# Mal-A8, Alpha-glucosidase, Drosophila melanogaster

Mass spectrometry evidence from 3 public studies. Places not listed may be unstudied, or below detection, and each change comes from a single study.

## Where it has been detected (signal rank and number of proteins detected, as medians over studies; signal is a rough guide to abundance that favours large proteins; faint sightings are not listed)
- midgut | rank 590 of 1900 (2 studies, 220 to 960)

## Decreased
- P. entomophila infection (6 h) vs uninfected [dissected guts of adult male Drosophila melanogaster]: 2.4-fold (n=5)
- P. entomophila infection (16 h) vs uninfected [dissected guts of adult male Drosophila melanogaster]: 4.1-fold (n=5)
- P. entomophila infection (16 h) vs uninfected [dissected guts of adult female Drosophila melanogaster]: 7.1-fold (n=5)